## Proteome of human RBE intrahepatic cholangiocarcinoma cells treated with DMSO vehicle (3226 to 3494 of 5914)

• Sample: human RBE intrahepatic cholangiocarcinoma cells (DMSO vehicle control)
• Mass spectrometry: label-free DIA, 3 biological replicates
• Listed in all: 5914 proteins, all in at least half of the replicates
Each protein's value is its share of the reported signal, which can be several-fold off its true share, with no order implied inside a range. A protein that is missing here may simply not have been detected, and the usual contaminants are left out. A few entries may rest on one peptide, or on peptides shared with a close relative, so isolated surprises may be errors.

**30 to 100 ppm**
symbol	protein_id	protein
A0A1W2PRB8	A0A1W2PRB8	Cofactor required for Sp1 transcriptional activation subunit 6
AAAS	Q9NRG9	Aladin
ABCD1	P33897	ATP-binding cassette sub-family D member 1
ABLIM1	O14639	Actin-binding LIM protein 1
ACSL5	Q9ULC5	Long-chain-fatty-acid--CoA ligase 5
ADAT1	Q9BUB4	tRNA-specific adenosine deaminase 1
AGPAT1	Q99943	1-acyl-sn-glycerol-3-phosphate acyltransferase alpha
ANKRD52	Q8NB46	Serine/threonine-protein phosphatase 6 regulatory ankyrin repeat subunit C
AOC1	P19801	Diamine oxidase [copper-containing]
AP3M2	P53677	AP-3 complex subunit mu-2
ARFIP1	P53367	Arfaptin-1
ARHGEF1	Q92888	Rho guanine nucleotide exchange factor 1
ARHGEF12	Q9NZN5	Rho guanine nucleotide exchange factor 12
ASB3	Q9Y575	Ankyrin repeat and SOCS box protein 3
ASCC3	Q8N3C0	Activating signal cointegrator 1 complex subunit 3
ASF1B	Q9NVP2	Histone chaperone ASF1B
ATF7IP	Q6VMQ6	Activating transcription factor 7-interacting protein 1
ATN1	P54259	Atrophin-1
ATP6V0A2	Q9Y487	V-type proton ATPase 116 kDa subunit a 2
BCAR1	P56945	Breast cancer anti-estrogen resistance protein 1
BCKDK	O14874	Branched-chain alpha-ketoacid dehydrogenase kinase
BNIP1	Q12981	Vesicle transport protein SEC20
BOLA2	Q9H3K6	BolA-like protein 2
BTBD2	Q9BX70	BTB/POZ domain-containing protein 2
CBX1	P83916	Chromobox protein homolog 1
CCDC141	Q6ZP82	Coiled-coil domain-containing protein 141
CCDC71L	Q8N9Z2	Coiled-coil domain-containing protein 71L
CCNL2	Q96S94	Cyclin-L2
CDC40	O60508	Pre-mRNA-processing factor 17
CDK13	Q14004	Cyclin-dependent kinase 13
CDK6	Q00534	Cyclin-dependent kinase 6
CHCHD1	Q96BP2	Small ribosomal subunit protein mS37
CHURC1	Q8WUH1	Protein Churchill
CISD2	Q8N5K1	CDGSH iron-sulfur domain-containing protein 2
CLDN2	P57739	Claudin-2
CLIP1	P30622	CAP-Gly domain-containing linker protein 1
COASY	Q13057	Bifunctional coenzyme A synthase
COMMD5	Q9GZQ3	COMM domain-containing protein 5
COPS6	Q7L5N1	COP9 signalosome complex subunit 6
COQ8A	Q8NI60	Atypical kinase COQ8A, mitochondrial
CSNK1D	P48730	Casein kinase I isoform delta
CTAGE15/CTAGE9/CTAGE8/…	A4D2H0	cTAGE family member 15
CTCF	P49711	Transcriptional repressor CTCF
CTTNBP2NL	Q9P2B4	CTTNBP2 N-terminal-like protein
CUX1	P39880	Homeobox protein cut-like 1
CWF19L1	Q69YN2	CWF19-like protein 1
CYP1B1	Q16678	Cytochrome P450 1B1
DCAF13	Q9NV06	DDB1- and CUL4-associated factor 13
DDR1	Q08345	Epithelial discoidin domain-containing receptor 1
DDX10	Q13206	Probable ATP-dependent RNA helicase DDX10
DDX31	F8WAJ0	RNA helicase
DFFA	O00273	DNA fragmentation factor subunit alpha
DHX38	Q92620	Pre-mRNA-splicing factor ATP-dependent RNA helicase PRP16
DIMT1	Q9UNQ2	Dimethyladenosine transferase
DNAJC2	Q99543	DnaJ homolog subfamily C member 2
DNAJC8	O75937	DnaJ homolog subfamily C member 8
DNMBP	Q6XZF7	Dynamin-binding protein
DOCK5	Q9H7D0	Dedicator of cytokinesis protein 5
DPH1	Q9BZG8	2-(3-amino-3-carboxypropyl)histidine synthase subunit 1
DST	A0A7P0T890	Dystonin
DTNBP1	Q96EV8	Dysbindin
EHHADH	Q08426	Peroxisomal bifunctional enzyme
EIF2B1	Q14232	Translation initiation factor eIF2B subunit alpha
EIF3K	Q9UBQ5	Eukaryotic translation initiation factor 3 subunit K
EIF4E	P06730	Eukaryotic translation initiation factor 4E
EIF4G3	O43432	Eukaryotic translation initiation factor 4 gamma 3
ELP3	Q9H9T3	Elongator complex protein 3
EXOC6	Q8TAG9	Exocyst complex component 6
FAM83H	Q6ZRV2	Protein FAM83H
FAM8A1	Q9UBU6	Protein FAM8A1
FASTKD3	Q14CZ7	FAST kinase domain-containing protein 3, mitochondrial
FBXO28	Q9NVF7	F-box only protein 28
FN3K	Q9H479	Fructosamine-3-kinase
FNBP1L	Q5T0N5	Formin-binding protein 1-like
GALE	Q14376	UDP-glucose 4-epimerase
GBF1	Q92538	Golgi-specific brefeldin A-resistance guanine nucleotide exchange factor 1
GEMIN7	Q9H840	Gem-associated protein 7
GLA	P06280	Alpha-galactosidase A
GMDS	O60547	GDP-mannose 4,6 dehydratase
GNPDA2	Q8TDQ7	Glucosamine-6-phosphate deaminase 2
GOPC	Q9HD26	Golgi-associated PDZ and coiled-coil motif-containing protein
GUK1	Q16774	Guanylate kinase
HELLS	Q9NRZ9	Lymphoid-specific helicase
HNF1A	P20823	Hepatocyte nuclear factor 1-alpha
HSPE1-MOB4	S4R3N1	10 kDa heat shock protein, mitochondrial
HTATSF1	O43719	17S U2 SnRNP complex component HTATSF1
IFRD1	O00458	Interferon-related developmental regulator 1
IFT27	Q9BW83	Intraflagellar transport protein 27 homolog
IMPDH1	P20839	Inosine-5'-monophosphate dehydrogenase 1
INTS5	Q6P9B9	Integrator complex subunit 5
IRGQ	Q8WZA9	Immunity-related GTPase family Q protein
IRS1	P35568	Insulin receptor substrate 1
IRS2	Q9Y4H2	Insulin receptor substrate 2
ITPA	Q9BY32	Inosine triphosphate pyrophosphatase
ITPRID1	A0A087WUB1	Protein ITPRID1
JMJD4	Q9H9V9	2-oxoglutarate and iron-dependent oxygenase JMJD4
KDM5C	P41229	Lysine-specific demethylase 5C
KPNA4	O00629	Importin subunit alpha-3
LAMA5	O15230	Laminin subunit alpha-5
LAMTOR4	Q0VGL1	Ragulator complex protein LAMTOR4
LMO7	E9PMP7	LIM domain only protein 7
LRRC41	Q15345	Leucine-rich repeat-containing protein 41
LRRC4B	Q9NT99	Leucine-rich repeat-containing protein 4B
LRSAM1	Q6UWE0	E3 ubiquitin-protein ligase LRSAM1
LUC7L3	O95232	Luc7-like protein 3
LYRM7	Q5U5X0	Complex III assembly factor LYRM7
MAL2	Q969L2	Protein MAL2
MAN1B1	Q9UKM7	Endoplasmic reticulum mannosyl-oligosaccharide 1,2-alpha-mannosidase
MAN2A1	Q16706	Alpha-mannosidase 2
MAP1LC3B2/MAP1LC3B	A6NCE7	Microtubule-associated protein 1 light chain 3 beta 2
MAP2K3	P46734	Dual specificity mitogen-activated protein kinase kinase 3
MAP2K7	O14733	Dual specificity mitogen-activated protein kinase kinase 7
MARCKSL1	P49006	MARCKS-related protein
MDFIC	Q9P1T7	MyoD family inhibitor domain-containing protein
METTL5	Q9NRN9	rRNA N(6)-adenosine-methyltransferase METTL5
MFSD10	Q14728	Major facilitator superfamily domain-containing protein 10
MGMT	P16455	Methylated-DNA--protein-cysteine methyltransferase
MGST3	O14880	Glutathione S-transferase 3, mitochondrial
MIOS	Q9NXC5	GATOR2 complex protein MIOS
MON2	Q7Z3U7	Protein MON2 homolog
MPV17L2	Q567V2	Mpv17-like protein 2
MRM3	Q9HC36	rRNA methyltransferase 3, mitochondrial
MRPL35	Q9NZE8	Large ribosomal subunit protein bL35m
MSH3	P20585	DNA mismatch repair protein Msh3
MSI2	Q96DH6	RNA-binding protein Musashi homolog 2
MSTO1	Q9BUK6	Protein misato homolog 1
MT1E	P04732	Metallothionein-1E
MTFR1L	Q9H019	Mitochondrial fission regulator 1-like
MTMR1	Q13613	Phosphatidylinositol-3-phosphate phosphatase MTMR1
MTMR14	Q8NCE2	Phosphatidylinositol-3,5-bisphosphate 3-phosphatase MTMR14
MZT1	Q08AG7	Mitotic-spindle organizing protein 1
NAA35	Q5VZE5	N-alpha-acetyltransferase 35, NatC auxiliary subunit
NAPG	Q99747	Gamma-soluble NSF attachment protein
NCOR2	Q9Y618	Nuclear receptor corepressor 2
NDRG1	Q92597	Protein NDRG1
NDUFA7	O95182	NADH dehydrogenase [ubiquinone] 1 alpha subcomplex subunit 7
NFIX	Q14938	Nuclear factor 1 X-type
NFU1	Q9UMS0	NFU1 iron-sulfur cluster scaffold homolog, mitochondrial
NIPBL	Q6KC79	Nipped-B-like protein
NME1	P15531	Nucleoside diphosphate kinase A
NME3	Q13232	Nucleoside diphosphate kinase 3
NMRAL1	Q9HBL8	NmrA-like family domain-containing protein 1
NOPCHAP1	Q8N5I9	NOP protein chaperone 1
NPTN	Q9Y639	Neuroplastin
NQO1	P15559	NAD(P)H dehydrogenase [quinone] 1
NT5C	Q8TCD5	5'(3')-deoxyribonucleotidase, cytosolic type
NUDCD2	Q8WVJ2	NudC domain-containing protein 2
OSGEP	Q9NPF4	tRNA N6-adenosine threonylcarbamoyltransferase
OTUD4	Q01804	OTU domain-containing protein 4
OXA1L	Q15070	Mitochondrial inner membrane protein OXA1L
PDCL3	Q9H2J4	Phosducin-like protein 3
PEX11B	O96011	Peroxisomal membrane protein 11B
PGM2	Q96G03	Phosphopentomutase
PHF2	O75151	Lysine-specific demethylase PHF2
PI4K2B	Q8TCG2	Phosphatidylinositol 4-kinase type 2-beta
PIK3R4	Q99570	Phosphoinositide 3-kinase regulatory subunit 4
PINX1	Q96BK5	PIN2/TERF1-interacting telomerase inhibitor 1
PM20D2	Q8IYS1	Xaa-Arg dipeptidase
POGLUT1	Q8NBL1	Protein O-glucosyltransferase 1
POLA2	Q14181	DNA polymerase alpha subunit B
POLD3	Q15054	DNA polymerase delta subunit 3
POLR1F	Q3B726	DNA-directed RNA polymerase I subunit RPA43
POLR2C	P19387	DNA-directed RNA polymerase II subunit RPB3
POM121C	A8CG34	Nuclear envelope pore membrane protein POM 121C
PPHLN1	F8W6A0	Periphilin-1
PRKACA	P17612	cAMP-dependent protein kinase catalytic subunit alpha
PRKAR1B	P31321	cAMP-dependent protein kinase type I-beta regulatory subunit
PRMT3	O60678	Protein arginine N-methyltransferase 3
PRR14	Q9BWN1	Proline-rich protein 14
PRTFDC1	Q9NRG1	Phosphoribosyltransferase domain-containing protein 1
PSMB9	P28065	Proteasome subunit beta type-9
PTPMT1	Q8WUK0	Phosphatidylglycerophosphatase and protein-tyrosine phosphatase 1
QNG1	Q5T6V5	Queuosine 5'-phosphate N-glycosylase/hydrolase
RABGAP1	Q9Y3P9	Rab GTPase-activating protein 1
RAD23A	P54725	UV excision repair protein RAD23 homolog A
RALGAPA2	Q2PPJ7	Ral GTPase-activating protein subunit alpha-2
RANBP6	O60518	Ran-binding protein 6
RASA3	Q14644	Ras GTPase-activating protein 3
RB1	P06400	Retinoblastoma-associated protein
RBBP5	Q15291	Retinoblastoma-binding protein 5
RBM33	Q96EV2	RNA-binding protein 33
RCL1	Q9Y2P8	RNA 3'-terminal phosphate cyclase-like protein
RDH14	Q9HBH5	Retinol dehydrogenase 14
RIDA	P52758	2-iminobutanoate/2-iminopropanoate deaminase
RIOK2	Q9BVS4	Serine/threonine-protein kinase RIO2
RNF149	Q8NC42	E3 ubiquitin-protein ligase RNF149
RNF40	O75150	E3 ubiquitin-protein ligase BRE1B
ROBO1	Q9Y6N7	Roundabout homolog 1
RPA3	P35244	Replication protein A 14 kDa subunit
RPS6KB1	P23443	Ribosomal protein S6 kinase beta-1
RPTOR	Q8N122	Regulatory-associated protein of mTOR
RREB1	Q92766	Ras-responsive element-binding protein 1
RRP8	O43159	Ribosomal RNA-processing protein 8
RTCA	O00442	RNA 3'-terminal phosphate cyclase
RTF1	Q92541	RNA polymerase-associated protein RTF1 homolog
S100A16	Q96FQ6	Protein S100-A16
SACM1L	Q9NTJ5	Phosphatidylinositol-3-phosphatase SAC1
SAP30BP	Q9UHR5	SAP30-binding protein
SBF1	O95248	Myotubularin-related protein 5
SEC23A	Q15436	Protein transport protein Sec23A
SEC24B	O95487	Protein transport protein Sec24B
SENP3	Q9H4L4	Sentrin-specific protease 3
SEPTIN3	Q9UH03	Neuronal-specific septin-3
SF3A2	Q15428	Splicing factor 3A subunit 2
SH3BP4	Q9P0V3	SH3 domain-binding protein 4
SIRT2	A0A0A0MRF5	NAD-dependent protein deacetylase sirtuin-2
SLC25A1	P53007	Tricarboxylate transport protein, mitochondrial
SLC5A6	Q9Y289	Sodium-dependent multivitamin transporter
SMARCA2	P51531	SWI/SNF-related matrix-associated actin-dependent regulator of chromatin subfamily A member 2
SMNDC1	O75940	Survival of motor neuron-related-splicing factor 30
SMS	P52788	Spermine synthase
SNAPC4	Q5SXM2	snRNA-activating protein complex subunit 4
SNAPIN	O95295	SNARE-associated protein Snapin
SNUPN	O95149	Snurportin-1
SPC25	Q9HBM1	Kinetochore protein Spc25
SRR	Q9GZT4	Serine racemase
SRSF5	Q13243	Serine/arginine-rich splicing factor 5
STRIP1	Q5VSL9	Striatin-interacting protein 1
STX5	Q13190	Syntaxin-5
STX8	Q9UNK0	Syntaxin-8
SUGT1	Q9Y2Z0	Protein SGT1 homolog
SUN2	Q9UH99	SUN domain-containing protein 2
SWAP70	Q9UH65	Switch-associated protein 70
TAB1	Q15750	TGF-beta-activated kinase 1 and MAP3K7-binding protein 1
TAB2	Q9NYJ8	TGF-beta-activated kinase 1 and MAP3K7-binding protein 2
TAF6L	Q9Y6J9	TAF6-like RNA polymerase II p300/CBP-associated factor-associated factor 65 kDa subunit 6L
TAMM41	Q96BW9	Phosphatidate cytidylyltransferase, mitochondrial
TAOK1	Q7L7X3	Serine/threonine-protein kinase TAO1
TAOK2	Q9UL54	Serine/threonine-protein kinase TAO2
TDP1	Q9NUW8	Tyrosyl-DNA phosphodiesterase 1
THAP11	Q96EK4	THAP domain-containing protein 11
TMBIM6	F8VR05	Bax inhibitor 1
TMEM126A	Q9H061	Transmembrane protein 126A
TMEM263	Q8WUH6	Transmembrane protein 263
TMTC3	Q6ZXV5	Protein O-mannosyl-transferase TMTC3
TP53RK	Q96S44	EKC/KEOPS complex subunit TP53RK
TRIM26	Q12899	Tripartite motif-containing protein 26
TRIM32	Q13049	E3 ubiquitin-protein ligase TRIM32
TRIP13	Q15645	Pachytene checkpoint protein 2 homolog
TRRAP	Q9Y4A5	Transformation/transcription domain-associated protein
TSPAN9	O75954	Tetraspanin-9
TSPYL1	Q9H0U9	Testis-specific Y-encoded-like protein 1
TTC5	Q8N0Z6	Tetratricopeptide repeat protein 5
UBASH3A	P57075	Ubiquitin-associated and SH3 domain-containing protein A
UBE2G2	P60604	Ubiquitin-conjugating enzyme E2 G2
UBE2H	P62256	Ubiquitin-conjugating enzyme E2 H
UBE4B	O95155	Ubiquitin conjugation factor E4 B
UBQLN2	Q9UHD9	Ubiquilin-2
USP13	Q92995	Ubiquitin carboxyl-terminal hydrolase 13
USP22	Q9UPT9	Ubiquitin carboxyl-terminal hydrolase 22
UTP11	Q9Y3A2	Probable U3 small nucleolar RNA-associated protein 11
UTP25	Q68CQ4	U3 small nucleolar RNA-associated protein 25 homolog
VPS13A	Q96RL7	Intermembrane lipid transfer protein VPS13A
VPS36	Q86VN1	Vacuolar protein-sorting-associated protein 36
VPS41	P49754	Vacuolar protein sorting-associated protein 41 homolog
WARS2	Q9UGM6	Tryptophan--tRNA ligase, mitochondrial
WBP11	Q9Y2W2	WW domain-binding protein 11
WDFY1	Q8IWB7	WD repeat and FYVE domain-containing protein 1
WDR81	Q562E7	WD repeat-containing protein 81
WFS1	O76024	Wolframin
WIPI2	Q9Y4P8	WD repeat domain phosphoinositide-interacting protein 2
WTAP	Q15007	Pre-mRNA-splicing regulator WTAP
XRCC1	P18887	DNA repair protein XRCC1
XRCC4	Q13426	DNA repair protein XRCC4
ZFAND1	Q8TCF1	AN1-type zinc finger protein 1
ZNF512	Q96ME7	Zinc finger protein 512
ZNHIT2	Q9UHR6	Zinc finger HIT domain-containing protein 2
ZW10	O43264	Centromere/kinetochore protein zw10 homolog
ZWILCH	Q9H900	Protein zwilch homolog